Title: opa3 (Optic atrophy 3 protein homolog), Danio rerio [Q1L9A2]

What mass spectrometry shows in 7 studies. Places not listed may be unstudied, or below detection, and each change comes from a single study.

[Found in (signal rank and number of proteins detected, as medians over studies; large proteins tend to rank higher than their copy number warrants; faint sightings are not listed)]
* brain  #270 of 800 (1 study)
* retina  #460 of 1300 (1 study)
* liver  #1700 of 5200 (1 study)
* ventricle  #1900 of 5000 (1 study)
* PAC2 cells  #2200 of 6400 (1 study)
* atrium  #2600 of 5300 (1 study)
* sperm  #2900 of 4700 (1 study)
* larva  #3300 of 6000 (1 study)